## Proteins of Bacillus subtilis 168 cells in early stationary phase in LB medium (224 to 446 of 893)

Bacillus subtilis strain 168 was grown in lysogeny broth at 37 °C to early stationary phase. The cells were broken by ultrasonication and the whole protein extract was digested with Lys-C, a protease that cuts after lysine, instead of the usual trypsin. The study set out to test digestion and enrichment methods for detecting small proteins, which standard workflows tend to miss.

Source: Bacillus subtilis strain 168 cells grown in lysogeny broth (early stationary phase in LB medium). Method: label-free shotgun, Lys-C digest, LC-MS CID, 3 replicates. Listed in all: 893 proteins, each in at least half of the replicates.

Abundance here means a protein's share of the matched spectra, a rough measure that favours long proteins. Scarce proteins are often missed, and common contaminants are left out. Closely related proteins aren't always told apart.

224. B4122_2293 (Dihydrolipoamide acetyltransferase component of pyruvate dehydrogenase complex); 1400 ppm
225. rplR (Large ribosomal subunit protein uL18); 1400 ppm
226. B4122_1788 (DUF4097 domain-containing protein); 1400 ppm
227. thrS (Threonine--tRNA ligase); 1300 ppm
228. miaB (tRNA (N6-isopentenyl adenosine(37)-C2)-methylthiotransferase MiaB); 1300 ppm
229. ribZ (Phosphoglycolate phosphatase); 1300 ppm
230. hemL (Glutamate-1-semialdehyde 2,1-aminomutase); 1300 ppm
231. B4122_1849 (UTP--glucose-1-phosphate uridylyltransferase); 1300 ppm
232. prfA (Peptide chain release factor 1); 1300 ppm
233. B4122_0531 (Conserved protein YhfK); 1300 ppm
234. glmM (Phosphoglucosamine mutase); 1300 ppm
235. B4122_2216 (Peptidyl-prolyl cis-trans isomerase); 1300 ppm
236. hpf (Ribosome hibernation promoting factor); 1300 ppm
237. B4122_3387 (Methyl-accepting chemotaxis protein); 1300 ppm
238. lysS (Lysine--tRNA ligase); 1300 ppm
239. B4122_4614 (Methyl-accepting chemotaxis protein); 1300 ppm
240. codY (Global transcriptional regulator CodY); 1300 ppm
241. bcd (Leucine dehydrogenase); 1300 ppm
242. pncB (Nicotinate phosphoribosyltransferase); 1300 ppm
243. SC09_contig4orf00341 (Acyl-CoA dehydrogenase); 1300 ppm
244. pbpC (serine-type D-Ala-D-Ala carboxypeptidase); 1300 ppm
245. fabF (3-oxoacyl-[acyl-carrier-protein] synthase 2); 1300 ppm
246. mtnK (Methylthioribose kinase); 1300 ppm
247. cheY (Chemotaxis protein CheY); 1200 ppm
248. rnjB (Ribonuclease J2); 1200 ppm
249. cysS (Cysteine--tRNA ligase); 1200 ppm
250. B4122_3661 (serine-type D-Ala-D-Ala carboxypeptidase); 1200 ppm
251. B4122_1478 (PTS system mannose-specific IIB/C/A component); 1200 ppm
252. A0A0D1KSU6 (Coproporphyrin III ferrochelatase); 1200 ppm
253. rgpA (GapA-binding peptide SR1P); 1200 ppm
254. B4122_2804 (Sorbitol dehydrogenase); 1200 ppm
255. B4122_1592 (6-phosphogluconolactonase); 1200 ppm
256. hom (Homoserine dehydrogenase); 1200 ppm
257. tcyA (Cystine ABC transporter substrate-binding lipoprotein TcyA); 1200 ppm
258. rplU (Large ribosomal subunit protein bL21); 1200 ppm
259. B4122_0530 (lipoate--protein ligase); 1200 ppm
260. ytpP (Thioredoxin family protein); 1200 ppm
261. B4122_2933 (Chemotaxis protein); 1200 ppm
262. rpsE (Small ribosomal subunit protein uS5); 1200 ppm
263. rpoA (DNA-directed RNA polymerase subunit alpha); 1200 ppm
264. rplO (Large ribosomal subunit protein uL15); 1200 ppm
265. SC09_Contig28orf00142 (Inositol utilization protein I); 1200 ppm
266. gmk (Guanylate kinase); 1200 ppm
267. ndk (Nucleoside-diphosphate kinase); 1200 ppm
268. ptsG (PTS glucose transporter subunit IIABC); 1200 ppm
269. lipA (Lipoyl synthase); 1200 ppm
270. yusI (Arsenate reductase family protein); 1200 ppm
271. dltD (Protein DltD); 1200 ppm
272. yeeI (Probable transcriptional regulatory protein P5633_20575); 1100 ppm
273. sunI (Sublancin immunity protein SunI); 1100 ppm
274. murF (UDP-N-acetylmuramoyl-tripeptide--D-alanyl-D-alanine ligase); 1100 ppm
275. deoC (Deoxyribose-phosphate aldolase); 1100 ppm
276. murD (UDP-N-acetylmuramoylalanine--D-glutamate ligase); 1100 ppm
277. yerp (YerP); 1100 ppm
278. B4122_4422 (Branched-chain-amino-acid aminotransferase); 1100 ppm
279. nadE (Ammonia-dependent NAD(+) synthetase); 1100 ppm
280. folD (Bifunctional protein FolD); 1100 ppm
281. rplM (Large ribosomal subunit protein uL13); 1100 ppm
282. azoRB (FMN dependent NADH:quinone oxidoreductase); 1100 ppm
283. hisS (Histidine--tRNA ligase); 1100 ppm
284. zwf (Glucose-6-phosphate 1-dehydrogenase); 1100 ppm
285. metQ (Lipoprotein); 1100 ppm
286. nusG (Transcription termination/antitermination protein NusG); 1100 ppm
287. ampS (Aminopeptidase); 1100 ppm
288. qcrA (Menaquinol:cytochrome c reductase iron-sulfur subunit); 1100 ppm
289. tpx (Thiol peroxidase); 1100 ppm
290. SC09_contig4orf00529 (Uncharacterized protein); 1100 ppm
291. licA (PTS lichenan transporter subunit IIA); 1100 ppm
292. A0A063X7Z2 (Transcriptional regulator for transition stateprotein); 1100 ppm
293. rpsJ (Small ribosomal subunit protein uS10); 1100 ppm
294. rpsS (Small ribosomal subunit protein uS19); 1100 ppm
295. yxiE (Universal stress protein); 1100 ppm
296. fabL (Enoyl-[acyl-carrier-protein] reductase FabL); 1100 ppm
297. upp (Uracil phosphoribosyltransferase); 1100 ppm
298. licB (PTS lichenan transporter subunit IIB); 1000 ppm
299. pheS (Phenylalanine--tRNA ligase alpha subunit); 1000 ppm
300. B4122_0427 (Adenosylmethionine-8-amino-7-oxononanoate aminotransferase); 1000 ppm
301. hmoA (Antibiotic biosynthesis monooxygenase domain-containing protein); 1000 ppm
302. yceC (TerD family protein); 1000 ppm
303. gcvPA (Probable glycine dehydrogenase (decarboxylating) subunit 1); 990 ppm
304. deoB (Phosphopentomutase); 990 ppm
305. B4122_3492 (thioredoxin-dependent peroxiredoxin); 990 ppm
306. accA (Acetyl-coenzyme A carboxylase carboxyl transferase subunit alpha); 990 ppm
307. ytpR (DUF4479 domain-containing protein); 990 ppm
308. ispG (4-hydroxy-3-methylbut-2-en-1-yl diphosphate synthase (flavodoxin)); 980 ppm
309. gsaB (Glutamate-1-semialdehyde 2,1-aminomutase); 980 ppm
310. murB (UDP-N-acetylenolpyruvoylglucosamine reductase); 970 ppm
311. tagF (Teichoic acid poly(Glycerol phosphate) polymerase); 970 ppm
312. purB (Adenylosuccinate lyase); 970 ppm
313. flgG (Flagellar basal body rod protein FlgG); 970 ppm
314. gcvPB (Probable glycine dehydrogenase (decarboxylating) subunit 2); 970 ppm
315. B4122_3309 (23-dihydroxybenzoate-AMP ligase (Bacillibactin) siderophore); 960 ppm
316. groES (Co-chaperonin GroES); 960 ppm
317. bg1 (6-phospho-beta-glucosidase); 960 ppm
318. accB (Acetyl-CoA carboxylase biotin carboxyl carrier protein); 950 ppm
319. clpP (ATP-dependent Clp protease proteolytic subunit); 950 ppm
320. hemQ (Coproheme decarboxylase); 940 ppm
321. efp (Elongation factor P); 940 ppm
322. lutC (Lactate utilization protein C); 940 ppm
323. B4122_0086 (SRPBCC domain-containing protein); 930 ppm
324. ezrA (Septation ring formation regulator EzrA); 930 ppm
325. menB (1,4-dihydroxy-2-naphthoyl-CoA synthase); 920 ppm
326. ffh (Signal recognition particle protein); 920 ppm
327. pupG (Purine nucleoside phosphorylase); 920 ppm
328. sufS (Cysteine desulfurase); 920 ppm
329. glmS (Glutamine--fructose-6-phosphate aminotransferase [isomerizing]); 910 ppm
330. bfmBAB (3-methyl-2-oxobutanoate dehydrogenase subunit beta); 900 ppm
331. proA (Gamma-glutamyl phosphate reductase); 900 ppm
332. yfmC (Fe(3+)-citrate ABC transporter substrate-binding protein YfmC); 900 ppm
333. dapD (2,3,4,5-tetrahydropyridine-2,6-dicarboxylate N-acetyltransferase); 890 ppm
334. rplN (Large ribosomal subunit protein uL14); 890 ppm
335. A0A097NV20 (Carboxylic ester hydrolase); 890 ppm
336. B4122_3311 (Bacillibactin synthetase component F); 880 ppm
337. gyrB (DNA gyrase subunit B); 880 ppm
338. msrC (GAF domain-containing protein); 880 ppm
339. pksS (Polyketide synthase S); 880 ppm
340. SC09_Contig25orf00337 (ATP-dependent DNA helicase); 870 ppm
341. B4122_3248 (Iron binding protein from the HesBIscASufA family); 870 ppm, detected in 2 of 3
342. B4122_3524 (Electron transfer flavoprotein subunit beta); 860 ppm
343. hemB (Delta-aminolevulinic acid dehydratase); 860 ppm
344. B4122_0005 (Malonyl CoA-acyl carrier protein transacylase); 860 ppm
345. glvA (Maltose-6'-phosphate glucosidase); 860 ppm
346. bdbD (Disulfide bond formation protein BdbD); 860 ppm
347. acsA (acetate--CoA ligase); 860 ppm
348. ytcI (Acyl--CoA ligase); 860 ppm
349. B4122_1758 (Thioredoxin reductase); 840 ppm
350. B4122_2057 (Conserved virulence factor C family protein); 840 ppm
351. ohaC (2-hydroxy-3-oxopropionate reductase); 840 ppm
352. yjoA (DinB family protein); 840 ppm
353. B4122_0935 (Mannitol-specific phosphotransferase enzyme IIA component); 840 ppm
354. serC (Phosphoserine aminotransferase); 840 ppm
355. abhA (Transcriptional regulator AbhA); 830 ppm
356. serS (Serine--tRNA ligase); 820 ppm
357. B4122_2849 (adenine deaminase); 820 ppm
358. sdaAA (L-serine dehydratase); 820 ppm
359. phoH (PhoH-like protein); 820 ppm
360. cspC (Cold shock protein CspA); 820 ppm
361. ypmA (YpmA family protein); 820 ppm
362. typA (Translational GTPase TypA); 820 ppm
363. J5227_19555 (5-methyltetrahydropteroyltriglutamate--homocysteine S-methyltransferase); 820 ppm
364. yerC (YerC/YecD family TrpR-related protein); 800 ppm
365. hypO (NAD(P)H-dependent oxidoreductase); 800 ppm
366. rplD (Large ribosomal subunit protein uL4); 800 ppm
367. mtnA (Methylthioribose-1-phosphate isomerase); 800 ppm
368. galE (UDP-glucose 4-epimerase); 800 ppm
369. aroA (3-phosphoshikimate 1-carboxyvinyltransferase); 800 ppm
370. ywhD (YwhD family protein); 790 ppm
371. rplS (Large ribosomal subunit protein bL19); 790 ppm
372. dapX (Aminotransferase); 790 ppm
373. gyrA (DNA gyrase subunit A); 780 ppm
374. B4122_3627 (Adenine-specific methyltransferase); 780 ppm
375. gatC (Aspartyl/glutamyl-tRNA(Asn/Gln) amidotransferase subunit C); 780 ppm
376. cheA (Chemotaxis protein CheA); 780 ppm
377. ycnE (Antibiotic biosynthesis monooxygenase); 770 ppm
378. fliF (Flagellar M-ring protein); 760 ppm
379. rpsK (Small ribosomal subunit protein uS11); 760 ppm
380. msmX (Maltodextrin ABC transporter ATP-binding protein MsmX); 760 ppm
381. iolI (2-keto-myo-inositol isomerase); 760 ppm
382. brxB (Bacilliredoxin BrxB); 760 ppm
383. papB (Di/tri-peptidase); 760 ppm
384. B4122_1257 (Ral stress protein); 740 ppm
385. purA (Adenylosuccinate synthetase); 740 ppm
386. yabR (RNA binding protein contains ribosomal protein S1 domain); 740 ppm
387. mbl (Cell shape-determining protein MreB); 740 ppm
388. rplW (Large ribosomal subunit protein uL23); 740 ppm
389. ffoR (Ferredoxin--NADP reductase); 740 ppm
390. tagE (Poly(Glycerol-phosphate) alpha-glucosyltransferase); 740 ppm
391. rnc (Ribonuclease 3); 740 ppm
392. dps (Dps family protein); 740 ppm
393. B4122_0375 (Sporulation-control); 740 ppm
394. brxA (Bacilliredoxin BrxA); 740 ppm
395. mntA (Manganese ABC transporter substrate-binding protein/adhesin MntA); 730 ppm
396. J5227_05375 (Fumarylacetoacetate hydrolase family protein); 730 ppm
397. pyrH (Uridylate kinase); 730 ppm
398. iolB (5-deoxy-glucuronate isomerase); 730 ppm
399. hslU (ATP-dependent protease ATPase subunit HslU); 730 ppm
400. fer (Ferredoxin); 720 ppm
401. J5227_22325 (Carbohydrate ABC transporter substrate-binding protein); 710 ppm
402. bdhK (Iron-containing alcohol dehydrogenase); 710 ppm
403. estA (Carboxylesterase); 710 ppm
404. glmU (Bifunctional protein GlmU); 700 ppm
405. B4122_1286 (6-phosphogluconate dehydrogenase, decarboxylating); 700 ppm
406. bfmBAA (2-oxoisovalerate dehydrogenase subunit alpha); 700 ppm
407. A0A063XFS5 (Enoyl-[acyl-carrier-protein] reductase); 690 ppm
408. buk (Probable butyrate kinase); 690 ppm
409. purH (Bifunctional purine biosynthesis protein PurH); 690 ppm
410. albA (Radical SAM domain heme biosynthesis protein); 690 ppm
411. yugG (AsnC/Lrp family transcriptional regulator); 690 ppm
412. lytR (Polyisoprenyl-teichoic acid--peptidoglycan teichoic acid transferase TagU); 690 ppm
413. yceE (Stress adaptation protein); 690 ppm
414. folB (Dihydroneopterin aldolase); 690 ppm
415. rpmD (Large ribosomal subunit protein uL30); 690 ppm
416. SC09_contig4orf00033 (Methyl-accepting chemotaxis protein); 690 ppm
417. yhfI (MBL fold metallo-hydrolase); 690 ppm
418. ypuA (DUF1002 domain-containing protein); 690 ppm
419. prfB (Peptide chain release factor 2); 690 ppm
420. B4122_3565 (Phosphoserine phosphatase); 670 ppm
421. sppA (Signal peptide peptidase SppA); 670 ppm
422. ansA (asparaginase); 670 ppm
423. sufU (Fe-S cluster assembly sulfur transfer protein SufU); 670 ppm
424. glpX (Fructose-1,6-bisphosphatase); 670 ppm
425. dnaI (Primosomal protein DnaI); 670 ppm
426. J5227_08705 (YpdA family putative bacillithiol disulfide reductase); 670 ppm
427. trpS (Tryptophan--tRNA ligase); 670 ppm
428. B4122_2641 (Aspartokinase); 650 ppm
429. J5227_05585 (ABC transporter substrate-binding protein); 650 ppm
430. B4122_2686 (Flagellar motor switch protein FliN); 650 ppm
431. murE (UDP-N-acetylmuramoyl-L-alanyl-D-glutamate--2,6-diaminopimelate ligase); 650 ppm
432. panB (3-methyl-2-oxobutanoate hydroxymethyltransferase); 650 ppm
433. yoxA (GalM); 650 ppm
434. A0A063XDJ5 (Uncharacterized protein); 650 ppm
435. polA (DNA polymerase I); 650 ppm
436. rapB (Response regulator aspartate phosphatase RapB); 640 ppm, detected in 2 of 3
437. mtnN (5'-methylthioadenosine/S-adenosylhomocysteine nucleosidase); 630 ppm
438. J5227_03470 (Acetoin utilization AcuB family protein); 630 ppm
439. hpt (Hypoxanthine phosphoribosyltransferase); 630 ppm
440. B4122_3523 (Electron transfer flavoprotein alpha subunit); 630 ppm
441. B4122_2818 (YdjO); 630 ppm
442. resD (DNA-binding response regulator ResD); 630 ppm
443. def (Peptide deformylase); 630 ppm
444. map (Methionine aminopeptidase); 630 ppm
445. B4122_2052 (Low temperature requirement C protein); 630 ppm
446. ftsY (Signal recognition particle receptor FtsY); 630 ppm